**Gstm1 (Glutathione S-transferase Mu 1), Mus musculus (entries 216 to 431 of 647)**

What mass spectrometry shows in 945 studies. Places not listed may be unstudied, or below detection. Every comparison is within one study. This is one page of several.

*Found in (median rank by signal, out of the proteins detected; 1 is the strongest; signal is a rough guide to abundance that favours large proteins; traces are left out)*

* tendon — #420 of 3000 (2 studies, 150 to 690)
* back skin — #470 of 3600 (1 study)
* B16 cells — #590 of 5600 (1 study)
* urine — #190 of 600 (6 studies, 120 to 290)
* cultured microglia — #670 of 7000 (1 study)
* LSK hematopoietic stem and progenitor cells — #310 of 1500 (1 study)
* neural retina — #630 of 6200 (2 studies, 380 to 890)
* cultured hippocampal neurons — #530 of 4400 (1 study)
* spleen — #680 of 7000 (10 studies, middle half 370 to 1000)
* mIMCD-3 cells — #580 of 5100 (2 studies, 160 to 1000)
* immortalized macrophages — #480 of 3400 (2 studies, 460 to 490)
* pluripotent stem cells — #700 of 7000 (1 study)
* pancreatic cancer cells — #710 of 7100 (1 study)
* cerebrospinal fluid — #260 of 900 (8 studies, middle half 170 to 310)
* AML12 cells — #560 of 3900 (2 studies, 330 to 780)
* feces (microbial community with Mus musculus) — #250 of 750 (1 study)
* gastruloids — #640 of 5000 (1 study)
* tear fluid — #330 of 1300 (2 studies, 250 to 410)
* olfactory bulb — #550 of 3600 (3 studies, 200 to 2600)
* cortical neurons — #640 of 4900 (9 studies, middle half 270 to 1100)
* hematopoietic stem cells — #360 of 1500 (3 studies, 87 to 970)
* MPC3 cells — #480 of 2500 (1 study)
* liver endothelial cells — #610 of 4100 (1 study)
* skin — #500 of 2600 (4 studies, 180 to 760)
* hepatoma cells — #920 of 8600 (1 study)
* dorsal root ganglion — #810 of 6600 (2 studies, 520 to 1100)
* GT1-7 cells — #600 of 3700 (1 study)
* oral lavage — #140 of 200 (1 study)
* retina — #550 of 3100 (15 studies, middle half 290 to 590)
* fibroblasts — #800 of 6400 (2 studies, 680 to 920)
* kidney abscess (Mus musculus with Staphylococcus aureus) — #460 of 2100 (1 study)
* ileum — #410 of 1600 (3 studies, 210 to 440)
* lung fibroblasts — #900 of 7100 (1 study)
* kidney tubules — #840 of 6100 (2 studies, 470 to 1200)
* liver-recruited macrophages — #740 of 4600 (1 study)
* hematopoietic progenitor cells — #880 of 6600 (1 study)
* kidney medullary cells — #710 of 4200 (1 study)
* plantaris muscle — #190 of 300 (1 study)
* primary myoblasts — #790 of 5000 (2 studies, 210 to 1400)
* lineage-negative bone marrow cells — #720 of 4000 (1 study)
* small cell lung cancer cells — #860 of 5700 (1 study)
* natural killer cells — #770 of 4600 (2 studies, 350 to 1200)
* round spermatids — #910 of 6100 (2 studies, 190 to 1600)
* renal proximal tubule cells — #550 of 2000 (1 study)
* blood serum — #320 of 680 (4 studies, 110 to 650)
* hepatocellular carcinoma tumor — #410 of 1100 (1 study)
* preMegE bone marrow progenitors — #800 of 4200 (1 study)
* efferent mesenteric lymph — #230 of 350 (1 study)
* middle cerebral artery — #410 of 1100 (1 study)
* lung tumor-derived cells — #560 of 1800 (1 study)
* embryonic fibroblasts — #920 of 4800 (24 studies, middle half 810 to 1700)
* immortalized bone marrow-derived macrophages — #900 of 4400 (5 studies, 96 to 1400)
* RAW264.7 cells — #950 of 4900 (5 studies, 340 to 2500)
* thymus — #1200 of 7800 (3 studies, 500 to 2200)
* leukemia stem cells — #1100 of 6100 (2 studies, 60 to 2100)
* spermatocytes — #1100 of 7000 (1 study)
* intestinal dendritic cells — #330 of 580 (1 study)
* J774A.1 cells — #1100 of 5900 (1 study)
* pericytes — #1000 of 5000 (1 study)
* osteoclasts — #850 of 3400 (1 study)
* blood basophils — #890 of 3700 (1 study)
* C2C12 myotubes — #920 of 3800 (3 studies, 170 to 1900)
* skeletal muscle fibers — #610 of 1700 (2 studies)
* cortical neurons (Mus musculus with West Nile virus) — #1100 of 4800 (1 study)
* MEF cells — #1100 of 5100 (1 study)
* iKras PDAC cells — #1100 of 5100 (1 study)
* muscle satellite cells — #820 of 2700 (1 study)
* bEnd.3 cells — #1200 of 5300 (2 studies, 880 to 1400)
* cortical projection neurons — #600 of 1400 (1 study)
* cortical thymic epithelial cells — #870 of 2900 (1 study)
* pancreatic ductal adenocarcinoma xenograft (Homo sapiens with Mus musculus) — #850 of 2800 (1 study)
* Neuro-2a cells — #1200 of 5200 (4 studies, 640 to 1900)
* CLU177 cells — #1100 of 4100 (1 study)
* colon epithelium (Mus musculus with Citrobacter rodentium) — #1400 of 6300 (1 study)
* blood plasma — #560 of 960 (7 studies, 280 to 690)
* embryonic stem cells — #1300 of 5000 (24 studies, middle half 970 to 1700)
* embryo — #1400 of 5700 (1 study)
* forebrain excitatory neurons — #1300 of 4700 (1 study)
* lymph node fibroblastic reticular cells — #1000 of 2800 (1 study)
* intestinal crypts — #1200 of 3800 (2 studies, 110 to 2300)
* preCFU-E bone marrow progenitors — #1300 of 4400 (1 study)
* spermatogonia — #1500 of 5900 (2 studies, 700 to 2400)
* feces — #630 of 990 (1 study)
* neocortex — #1500 of 5100 (1 study)
* lacrimal gland — #790 of 1500 (1 study)
* Th17 cells — #1600 of 6000 (1 study)
* TtT/GF cells — #940 of 2000 (1 study)
* CGR8 cells — #1700 of 6000 (1 study)
* posterior presomitic mesoderm — #1900 of 7400 (1 study)
* retinal progenitor cells — #1600 of 4700 (1 study)
* bone marrow pro/pre-B cells — #1500 of 4200 (1 study)
* anterior presomitic mesoderm — #2100 of 7500 (1 study)
* MH22a cells — #2000 of 6300 (1 study)
* RIL-175 cells — #1100 of 1900 (1 study)
* small intestine epithelium — #1600 of 4200 (2 studies, 1300 to 1900)
* cecal submucosal edema — #1100 of 2100 (1 study)
* embryonic cerebral cortex — #2100 of 6200 (2 studies, 1300 to 2800)
* BMA3.1A7 cells — #2000 of 5500 (1 study)
* cecal contents (microbial community with Mus musculus) — #1200 of 1800 (1 study)
* somites — #2400 of 7500 (1 study)
* mini-oocytes — #2200 of 6000 (1 study)
* spleen B cells — #2200 of 5900 (2 studies, 1900 to 2500)
* cardiac outflow tract — #2300 of 6200 (1 study)
* ML-1 cells — #2500 of 7000 (1 study)
* oocytes — #1900 of 3900 (2 studies, 580 to 3200)
* head — #2300 of 5800 (1 study)
* KPK cells — #1800 of 3700 (1 study)
* tail tendon — #1500 of 2300 (1 study)
* B16-F10 cells — #2800 of 7400 (1 study)
* inhibitory forebrain neurons — #2000 of 3800 (1 study)
* Pfa1 embryonic fibroblasts — #1800 of 2800 (1 study)
* reticulocytes — #1800 of 2700 (1 study)
* embryo head — #3100 of 7400 (1 study)
* activated B cells — #3200 of 7800 (2 studies, 2600 to 3700)
* E0771 cells — #2800 of 6000 (1 study)
* activated splenocytes — #2600 of 5000 (1 study)
* lymph node T cells — #3100 of 7000 (1 study)
* B cells — #3100 of 6800 (2 studies, 1800 to 4400)
* fetal liver HSPCs — #2400 of 3800 (1 study)
* CD4+ T cells — #3400 of 7100 (5 studies, 1900 to 4900)
* mammary xenograft tumor (Homo sapiens with Mus musculus) — #3900 of 8100 (1 study)
* Th2 cells — #4000 of 7200 (1 study)
* CD8+ T cells — #4000 of 7100 (7 studies, 1900 to 4400)

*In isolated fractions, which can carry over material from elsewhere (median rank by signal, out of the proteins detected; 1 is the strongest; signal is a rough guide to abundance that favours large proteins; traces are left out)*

* liver, cytoplasm — #8 of 6600 (1 study)
* liver, membranes — #9 of 3500 (1 study)
* hepatocytes, culture medium — #6 of 1400 (1 study)
* lung, soluble fraction — #11 of 1900 (1 study)
* astrocytes, culture medium — #15 of 3400 (1 study)
* brain microvessels, microvascular fragments — #30 of 9100 (1 study)
* cortical neurons, membranes — #18 of 1900 (1 study)
* liver, post-nuclear supernatant — #31 of 3800 (1 study)
* cortical cultures, culture medium (Mus musculus with Human alphaherpesvirus 1) — #26 of 2600 (1 study)
* cortical cultures, culture medium — #26 of 2500 (1 study)
* hippocampus, cytosol — #47 of 7800 (1 study)
* liver, nuclear extract — #44 of 6500 (1 study)
* kidney, nuclear extract — #54 of 7200 (1 study)
* cerebral cortex, cytosol — #60 of 8200 (1 study)
* lung, nuclear extract — #60 of 7400 (1 study)
* gonadal white adipocytes, culture medium — #78 of 6900 (1 study)
* liver, ribosomes — #16 of 280 (1 study)
* urinary bladder, integral membranes — #42 of 1800 (1 study)
* bone marrow, cytoplasm — #87 of 7300 (1 study)
* reprogrammed hepatocytes, culture medium — #44 of 1700 (1 study)
* liver, extracellular vesicles — #41 of 1400 (1 study)
* bone marrow neutrophils, neutrophil extracellular traps — #76 of 4600 (1 study)
* skeletal muscle, cytosol — #47 of 1500 (1 study)
* primary hepatocytes, culture medium — #67 of 2900 (1 study)
* hippocampus, soluble fraction — #53 of 1500 (1 study)
* testis, 80S ribosomes — #52 of 1400 (1 study)
* gastrocnemius muscle, soluble fraction — #92 of 4300 (1 study)
* lung, insoluble fraction — #66 of 2000 (1 study)
* intestinal organoids, mitochondria — #87 of 2700 (1 study)
* bone marrow neutrophils, neutrophil extracellular traps (Mus musculus with SFTS virus) — #110 of 4200 (1 study)
* bone marrow c-Kit+ cells, culture medium — #61 of 1000 (1 study)
* GT1-7 cells, light organelle pellet — #110 of 3500 (1 study)
* skeletal muscle, soluble fraction — #120 of 3100 (1 study)
* Melan-a cells, culture medium — #62 of 850 (1 study)
* cancer-associated fibroblasts, culture medium — #130 of 3400 (1 study)
* mast cells, secretome — #44 of 340 (1 study)
* Tm1 cells, culture medium — #75 of 940 (1 study)
* liver, extracellular matrix — #130 of 2800 (1 study)
* hippocampus, synaptosomes — #160 of 3900 (6 studies, 91 to 380)
* bone marrow-derived macrophages, culture medium — #89 of 1200 (1 study)
* brain, extracellular vesicles — #110 of 1700 (4 studies, 81 to 300)
* brain, synaptoneurosomes — #180 of 4300 (1 study)
* liver, decellularized extracellular matrix — #32 of 140 (1 study)
* liver, nucleus — #150 of 2800 (1 study)
* kidney, decellularized extracellular matrix — #30 of 110 (1 study)
* brain, amyloid plaques — #72 of 610 (1 study)
* cerebral cortex, synaptic membranes — #100 of 1100 (1 study)
* spinal cord, insoluble fraction — #190 of 3800 (1 study)
* synaptosomes — #150 of 2300 (2 studies, 150 to 160)
* mast cell intracellular traps, secretome — #67 of 440 (1 study)
* cerebral cortex, synaptosomes — #260 of 6400 (2 studies, 100 to 420)
* hippocampus, P2 membrane fraction — #190 of 2900 (1 study)
* MIN6 cells, culture medium — #130 of 1100 (1 study)
* liver, mitochondria — #200 of 2400 (3 studies, 84 to 500)
* 8661 pancreatic cancer cells, culture medium — #210 of 2600 (1 study)
* spleen macrophages, culture medium — #71 of 280 (1 study)
* lung, integral membranes — #200 of 2200 (1 study)
* mesothelial cells, cytosol — #290 of 4200 (1 study)
* brain, mitochondria — #220 of 2400 (3 studies, 200 to 290)
* cerebral cortex, synaptoneurosomes — #340 of 5500 (2 studies, 240 to 430)
* heart, membranes — #280 of 3800 (2 studies, 260 to 300)
* C2C12 cells, cytoplasm — #400 of 6900 (1 study)
* brain, myelin — #120 of 640 (5 studies, 53 to 400)
* inferior colliculus, synaptosome-enriched P2 fraction — #340 of 4700 (1 study)
* stem cells, chromatin — #330 of 4300 (1 study)
* small intestine, extracellular vesicles — #150 of 900 (1 study)
* kidney, ribosomes — #93 of 310 (1 study)
* Renca cells, extracellular vesicles — #150 of 840 (1 study)
* striatum synaptosomes, synaptosomes — #280 of 2500 (1 study)
* striatum, synaptosomes — #390 of 4300 (2 studies, 180 to 590)
* bone marrow, membranes — #550 of 8500 (1 study)
* dental epithelium, nucleus — #270 of 2000 (1 study)
* primary hepatocytes, insoluble fraction — #280 of 2200 (1 study)
* pancreas, soluble fraction — #410 of 4000 (1 study)
* striatum, extracellular vesicles — #180 of 790 (1 study)
* adipocytes, extracellular vesicles — #280 of 1800 (1 study)
* brain and spinal cord, myelin — #450 of 4400 (1 study)
* C2C12 myotubes, culture medium — #240 of 1200 (1 study)
* brain, synaptic vesicles — #380 of 3100 (1 study)
* lung, extracellular vesicles — #350 of 2600 (1 study)
* 9091 pancreatic cancer cells, culture medium — #360 of 2700 (1 study)
* striatum, crude synaptosomes — #210 of 830 (1 study)
* heart left ventricle, soluble fraction — #460 of 3800 (1 study)
* striatum, synaptic membranes — #390 of 2700 (2 studies, 220 to 550)
* brain, membranes — #460 of 3700 (4 studies, 43 to 900)
* cortical neurons, axons — #260 of 1100 (1 study)
* MC38 cells, culture medium — #340 of 1800 (1 study)
* embryonic fibroblasts, cytoplasm — #360 of 2000 (1 study)
* bone marrow-derived macrophages, extracellular vesicles — #240 of 830 (1 study)
* pancreatic cancer cells, culture medium — #450 of 2800 (1 study)
* kidney, extracted fraction — #440 of 2300 (1 study)
* hippocampus, FACS-sorted mossy fiber synaptosomes — #460 of 2400 (1 study)
* hepatic stellate cells, cytosol — #520 of 3100 (1 study)